## Homo sapiens THOC3 (THO complex subunit 3) [Q96J01] (entries 1 to 231 of 694)

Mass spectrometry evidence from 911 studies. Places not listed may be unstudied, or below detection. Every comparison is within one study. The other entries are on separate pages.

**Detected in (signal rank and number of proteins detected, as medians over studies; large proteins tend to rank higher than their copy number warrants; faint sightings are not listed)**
VL-17A cells [rank 560 of 6100 (1 study)]
SCaBER cells [rank 710 of 5400 (1 study)]
Flp-In 293 cells [rank 870 of 7700 (1 study)]
MDA-MB-415 cells [rank 680 of 4000 (1 study)]
cultured breast cell line [rank 920 of 6900 (1 study)]
EGI-1 cells [rank 880 of 5800 (1 study)]
SEM cells [rank 1100 of 8100 (1 study)]
PLB-985 cells [rank 900 of 5900 (1 study)]
HMy2.C1R cells [rank 1100 of 7700 (1 study)]
OKF6/TERT1 cells [rank 800 of 4100 (1 study)]
QBI-293 cells [rank 1100 of 7000 (1 study)]
OECM-1 cells [rank 1000 of 6700 (1 study)]
OV81.2 cells [rank 1100 of 7200 (1 study)]
OPM-2 cells [rank 1200 of 8100 (1 study)]
LP-1 cells [rank 1200 of 8100 (1 study)]
BeWo b30 cells [rank 840 of 4000 (1 study)]
Merkel cell carcinoma xenograft tumor (Homo sapiens with Mus musculus) [rank 1400 of 11000 (1 study)]
mesangial cells [rank 1100 of 6800 (1 study)]
hESC-derived organoids [rank 1200 of 7200 (1 study)]
MO3.13 cells [rank 610 of 2000 (3 studies, 510 to 970)]
CD4+ T cells [rank 1200 of 7700 (2 studies, 1100 to 1300)]
HEK293 Flp-In cells [rank 1300 of 8400 (1 study)]
LM3 cells [rank 1000 of 5300 (1 study)]
143B cells [rank 950 of 4500 (1 study)]
SiHa cells (Homo sapiens with Human papillomavirus type 16) [rank 890 of 3900 (1 study)]
NCI-H660 cells [rank 1400 of 9500 (1 study)]
NCI-H292 cells [rank 1100 of 6000 (1 study)]
MelJuSo cells [rank 1200 of 6700 (1 study)]
HK-2 cells (Homo sapiens with Severe acute respiratory syndrome coronavirus 2) [rank 1000 of 4300 (1 study)]
PSN1 cells [rank 1400 of 8900 (1 study)]
HEK293T cells [rank 1100 of 5500 (42 studies, middle half 800 to 1500)]
A431 cells [rank 1400 of 7900 (3 studies, 1200 to 1600)]
Jurkat cells [rank 1200 of 5900 (18 studies, middle half 900 to 1500)]
cancer cell lines [rank 1300 of 6900 (2 studies, 1000 to 1600)]
OV231 cells [rank 1300 of 7200 (1 study)]
MEG-01 cells [rank 1300 of 7300 (2 studies, 1300 to 1400)]
lymphoma cell lines [rank 1500 of 9100 (1 study)]
H460 cells [rank 1300 of 6500 (1 study)]
OVCAR-3 cells [rank 1500 of 8700 (2 studies, 1100 to 1900)]
T-REx-293 cells [rank 1400 of 7100 (2 studies, 1200 to 1500)]
LM2 cells [rank 1400 of 7400 (1 study)]
OVCAR-8 cells [rank 1300 of 6000 (3 studies, 1300 to 1400)]
NALM-6 cells [rank 1500 of 8100 (1 study)]
BLM cells [rank 1500 of 7700 (1 study)]
MIA PaCa-2 cells [rank 1200 of 5600 (10 studies, middle half 1100 to 1600)]
iPSC-derived endothelial cells [rank 1400 of 6700 (1 study)]
293T cells [rank 1200 of 5400 (2 studies, 880 to 1600)]
HL-60 cells [rank 1000 of 3800 (5 studies, 720 to 1600)]
iPSC-derived dopaminergic neurons [rank 1600 of 8800 (1 study)]
293T cells (Homo sapiens with Severe acute respiratory syndrome coronavirus 2) [rank 1500 of 7600 (1 study)]
KG-1a cells [rank 1300 of 6000 (1 study)]
trophectoderm-like cells [rank 1600 of 8600 (1 study)]
prostate cancer cells [rank 1600 of 8400 (2 studies, 1300 to 1900)]
osteosarcoma cells [rank 1500 of 7100 (1 study)]
limbal epithelial stem cells [rank 1100 of 4100 (1 study)]
hematopoietic stem cells [rank 1000 of 3500 (1 study)]
THP-1 cells (Homo sapiens with Semliki Forest virus) [rank 1200 of 4900 (1 study)]
T-ALL cells [rank 1200 of 4800 (2 studies, 1000 to 1400)]
imBMEP-A cells [rank 1100 of 3500 (1 study)]
KG-1 cells [rank 1400 of 6000 (1 study)]
GAMG cells [rank 1500 of 7000 (2 studies)]
iPSC-derived neuronal cells [rank 1600 of 7600 (1 study)]
K562 cells [rank 1400 of 6000 (22 studies, middle half 1200 to 1700)]
KM12L4a cells [rank 1400 of 5600 (1 study)]
luminal progenitor cells [rank 1400 of 5800 (1 study)]
SIG-M5 cells [rank 1400 of 5800 (1 study)]
N/TERT keratinocytes [rank 1300 of 4700 (1 study)]
MCF-7 cells [rank 1400 of 5600 (24 studies, middle half 1100 to 2100)]
KM12 cells [rank 1400 of 5500 (2 studies, 1300 to 1500)]
LS180 cells [rank 1900 of 11000 (1 study)]
cultured cancer cells [rank 1700 of 8300 (1 study)]
HMC3 cells [rank 1700 of 8100 (2 studies, 1400 to 2000)]
melanoma cells [rank 1600 of 7400 (1 study)]
JeKo-1 cells [rank 1400 of 5500 (1 study)]
pancreatic cancer cells [rank 1500 of 6300 (3 studies, 1200 to 1900)]
HaCaT cells [rank 1600 of 7100 (4 studies, 830 to 2300)]
neural progenitor cells [rank 1600 of 7300 (3 studies, 1500 to 2100)]
telencephalic organoids [rank 1500 of 5900 (1 study)]
mobilized peripheral blood CD34+ cells [rank 1800 of 8300 (1 study)]
acute myeloid leukemia cells [rank 1300 of 4300 (1 study)]
blastocyst [rank 1500 of 5800 (1 study)]
LUHMES cells [rank 1300 of 4700 (2 studies, 1100 to 1600)]
dentate gyrus [rank 1400 of 4900 (1 study)]
LNCaP cells [rank 1500 of 6100 (6 studies, 1300 to 2300)]
Ewing sarcoma cells [rank 1700 of 7300 (1 study)]
HCC1937 cells [rank 1300 of 4100 (1 study)]
HAP1 cells [rank 1700 of 7000 (12 studies, middle half 1300 to 1800)]
SW1463 cells [rank 1800 of 8600 (1 study)]
neural stem cells [rank 1800 of 8400 (2 studies, 1400 to 2300)]
ME-1 cells [rank 1500 of 5800 (1 study)]
PC-3 cells [rank 1600 of 6400 (9 studies, middle half 1600 to 2200)]
RS4;11 cells [rank 1500 of 5800 (1 study)]
Flp-In T-REx 293 cells [rank 1800 of 8300 (1 study)]
Huh7 cells (Homo sapiens with SARS coronavirus) [rank 1600 of 6500 (1 study)]
CD34+ hematopoietic stem/progenitor cells [rank 1700 of 7000 (1 study)]
MFM223 and MDA-MB-231 cells [rank 1700 of 6900 (1 study)]
BT-20 cells [rank 1600 of 6000 (2 studies, 1300 to 1900)]
mammary epithelial and breast cancer cell lines [rank 1300 of 4300 (1 study)]
A431/CCKBR cells [rank 1200 of 3500 (1 study)]
OCI-AML5 cells [rank 1600 of 5900 (1 study)]
double-positive cells [rank 1600 of 5800 (1 study)]
SF188 cells [rank 1100 of 2800 (1 study)]
MDA-MB-231-LM2 cells [rank 1500 of 5600 (1 study)]
HEK293 cells [rank 1600 of 6000 (46 studies, middle half 1100 to 1800)]
SNU-C5 cells (Homo sapiens with Escherichia coli) [rank 2000 of 9100 (1 study)]
Ishikawa cells [rank 1500 of 5400 (2 studies, 1200 to 1800)]
H441 cells [rank 1800 of 7600 (3 studies, 1800 to 2200)]
iPSC-derived neurons [rank 1700 of 6800 (6 studies, 1100 to 5000)]
neurons [rank 1600 of 5800 (1 study)]
OCI cells [rank 1100 of 2900 (1 study)]
induced pluripotent stem cells [rank 1800 of 7300 (18 studies, middle half 1600 to 2400)]
KM12SM cells [rank 1700 of 6700 (1 study)]
1321N1 cells [rank 2200 of 11000 (1 study)]
LS1034 cells [rank 1900 of 7900 (1 study)]
AC16 cells [rank 1700 of 6500 (2 studies, 1700 to 1800)]
colon organoids [rank 1800 of 7500 (1 study)]
RD cells [rank 1900 of 7700 (2 studies, 1600 to 2200)]
naive pluripotent stem cells [rank 1400 of 4300 (1 study)]
HPNE cells [rank 1500 of 4900 (1 study)]
RKO cells [rank 1600 of 5600 (8 studies, middle half 1400 to 2400)]
AC16 cells (Homo sapiens with Severe acute respiratory syndrome coronavirus 2) [rank 1400 of 4400 (1 study)]
iPSC-derived cardiac cells [rank 1800 of 6800 (1 study)]
HPAF-II cells [rank 1500 of 4900 (1 study)]
SK-N-BE(2)-C cells [rank 1500 of 4700 (1 study)]
RPMI-8226 cells [rank 1700 of 6200 (2 studies, 1300 to 2100)]
PL-21 cells [rank 1600 of 5700 (1 study)]
Huh7 cells (Homo sapiens with MERS coronavirus) [rank 1800 of 6900 (1 study)]
giant cell tumor of bone cells [rank 1800 of 7000 (1 study)]
EA.hy926 cells [rank 1900 of 7900 (2 studies, 1200 to 2600)]
BT-474 cells [rank 1700 of 5800 (4 studies, 980 to 2100)]
T24 cells [rank 1400 of 4400 (4 studies, 1100 to 2500)]
UT-7 cells [rank 1700 of 5900 (1 study)]
leukemic stem/progenitor cells [rank 2000 of 7800 (1 study)]
iPSC-derived myoblasts [rank 1700 of 5700 (1 study)]
Kasumi-1 cells [rank 1500 of 4500 (3 studies, 1500 to 1700)]
THP-1 cells [rank 1600 of 5100 (15 studies, middle half 1400 to 2100)]
embryonic stem cells [rank 1900 of 7100 (6 studies, 680 to 2700)]
A549 cells (Homo sapiens with Severe acute respiratory syndrome coronavirus 2) [rank 1500 of 4500 (3 studies, 1400 to 2400)]
HEL92.1.7 cells [rank 1700 of 5800 (1 study)]
MV4-11 cells [rank 1800 of 6300 (6 studies, 1200 to 2600)]
NCM460 cells [rank 830 of 1300 (1 study)]
Huh7 cells [rank 1900 of 7400 (9 studies, middle half 1600 to 2100)]
SK-MEL-147 cells [rank 2000 of 8000 (1 study)]
iPSC-derived cardioids [rank 1500 of 4600 (1 study)]
A375R cells [rank 1700 of 5600 (1 study)]
LS174T cells [rank 1600 of 4700 (2 studies, 1500 to 1600)]
NCI-H1568 cells [rank 1900 of 7200 (1 study)]
HFFF-TERT fibroblasts (Homo sapiens with human cytomegalovirus) [rank 1700 of 5800 (1 study)]
LNCaP AI cells [rank 1900 of 6700 (1 study)]
U-87 MG cells [rank 2000 of 7900 (2 studies, 1800 to 2300)]
fibroblasts (Homo sapiens with Human betaherpesvirus 5) [rank 1900 of 6900 (1 study)]
SNU-C5 cells [rank 2000 of 8000 (1 study)]
MM.1S cells [rank 1700 of 5600 (8 studies, middle half 1600 to 2000)]
SH-SY5Y cells [rank 2000 of 7500 (13 studies, middle half 1600 to 2300)]
PEO1 cells [rank 1800 of 6300 (1 study)]
SW620 cells [rank 1900 of 6500 (5 studies, 1600 to 2200)]
RCC4 cells [rank 1800 of 6300 (1 study)]
T2 cells [rank 1600 of 4700 (1 study)]
NCI-H23 cells [rank 1800 of 6100 (2 studies, 1400 to 2200)]
glioma stem cells [rank 2100 of 8500 (2 studies, 1800 to 2500)]
medulloblastoma tumor [rank 2100 of 8300 (1 study)]
HLE-B3 cells [rank 1600 of 4600 (1 study)]
PANC-1 and stellate cell co-culture [rank 1100 of 2200 (1 study)]
RC-K8 cells [rank 2100 of 7800 (1 study)]
ML-2 cells [rank 1800 of 5800 (1 study)]
gastric cancer cell lines [rank 2100 of 7500 (1 study)]
H1299 cells [rank 2000 of 7300 (3 studies, 1500 to 4300)]
U1 cells (Homo sapiens with Human immunodeficiency virus 1) [rank 1900 of 6400 (1 study)]
SKM-1 cells [rank 1800 of 6000 (1 study)]
HaCaT cells (Homo sapiens with Human alphaherpesvirus 1) [rank 1800 of 5800 (1 study)]
Panc-1 cells [rank 1900 of 6200 (6 studies, 1100 to 2300)]
urothelial cells [rank 2100 of 7500 (1 study)]
H1792 cells [rank 1300 of 2900 (1 study)]
SUM159PT cells [rank 1900 of 6000 (4 studies, 1100 to 2400)]
MDA-MB-468 cells [rank 1900 of 6200 (4 studies, 1600 to 3300)]
TIG-3 cells [rank 2000 of 6700 (1 study)]
Calu-3 cells (Homo sapiens with Severe acute respiratory syndrome coronavirus 2) [rank 2100 of 7400 (4 studies, 1400 to 2300)]
bone marrow mesenchymal stem cells [rank 2000 of 7100 (1 study)]
BE(2)-C cells [rank 2100 of 7400 (1 study)]
low-grade serous ovarian carcinoma cell lines [rank 1800 of 5500 (1 study)]
SET-2 cells [rank 1900 of 5900 (1 study)]
OCI-Ly1 cells [rank 2200 of 7900 (1 study)]
proximal tubular epithelial cells [rank 2000 of 6400 (1 study)]
urothelial cells (Homo sapiens with BK polyomavirus) [rank 2100 of 7500 (1 study)]
AsPC-1 cells [rank 1800 of 5300 (2 studies, 1300 to 2300)]
SUP-T1 cells [rank 1300 of 2700 (2 studies, 1200 to 1300)]
22Rv1 cells [rank 1800 of 5200 (7 studies, 780 to 2600)]
HT-29 cells [rank 2200 of 7500 (5 studies, 1800 to 4000)]
colon cancer cells [rank 1900 of 6100 (1 study)]
Panc 10.05 cells [rank 1800 of 5500 (1 study)]
iPSC-derived astrocytes (Homo sapiens with JC polyomavirus) [rank 2200 of 7600 (1 study)]
MKL-1 cells (Homo sapiens with Merkel cell polyomavirus) [rank 1600 of 3900 (1 study)]
AML cells [rank 1900 of 5800 (4 studies, 1700 to 2000)]
EOL-1 cells [rank 1900 of 5900 (1 study)]
SW480 cells [rank 2100 of 6900 (7 studies, 1300 to 2800)]
D283 Med cells [rank 2500 of 9600 (1 study)]
ventricular zone [rank 1300 of 2600 (1 study)]
Caco-2 cells [rank 1800 of 5200 (5 studies, 960 to 3900)]
HK-2 cells [rank 1700 of 4600 (2 studies, 1300 to 2100)]
medulloblastoma [rank 2200 of 7700 (2 studies, 2100 to 2400)]
GP2d cells [rank 2000 of 6200 (1 study)]
MOLM-13 cells [rank 2000 of 5800 (3 studies, 850 to 2400)]
cancer-associated fibroblasts [rank 2100 of 6700 (2 studies)]
MCF10A cells [rank 2000 of 6000 (8 studies, middle half 1300 to 2400)]
PNT1A cells [rank 1900 of 5300 (1 study)]
pericytes [rank 2100 of 6500 (1 study)]
SD-1 cells [rank 1900 of 5700 (1 study)]
NCI-H1975 cells [rank 2300 of 7900 (1 study)]
Huh7 cells (Homo sapiens with Severe acute respiratory syndrome coronavirus 2) [rank 2000 of 5900 (2 studies, 1600 to 2300)]
LPS141 cells [rank 2100 of 6600 (1 study)]
2102Ep cells [rank 1500 of 3200 (1 study)]
HEK293T cells (Homo sapiens with Severe acute respiratory syndrome coronavirus 2) [rank 1900 of 5200 (1 study)]
Patu-T cells [rank 1400 of 2800 (1 study)]
KARPAS-45 cells [rank 1500 of 3400 (1 study)]
Huh1 cells [rank 2000 of 5900 (2 studies, 1500 to 2500)]
neuroblastoma cells [rank 1600 of 3800 (1 study)]
peripheral blood leukocytes [rank 1700 of 4100 (1 study)]
Burkitt lymphoma tumor [rank 1800 of 4900 (1 study)]
SK-MEL-239 cells [rank 1800 of 4700 (1 study)]
HBEC3-KT cells [rank 1800 of 4600 (1 study)]
naive T cells [rank 1900 of 5400 (1 study)]
bone marrow plasma cells [rank 1900 of 4900 (2 studies, 1700 to 2000)]
skin tumor [rank 2200 of 6500 (1 study)]
skin organoid epidermis [rank 2200 of 7100 (1 study)]
lung adenocarcinoma cells [rank 2300 of 7100 (2 studies, 1500 to 3000)]
HUVEC [rank 2200 of 6500 (5 studies, 1300 to 3800)]
HGEK-16 gingival keratinocytes [rank 1500 of 3100 (1 study)]
HEL cells [rank 2000 of 5500 (1 study)]
A549 cells [rank 2200 of 6500 (24 studies, middle half 1600 to 2800)]
A673 cells [rank 2100 of 5900 (2 studies, 920 to 3200)]
HepG2 cells [rank 2200 of 6700 (17 studies, middle half 2000 to 2500)]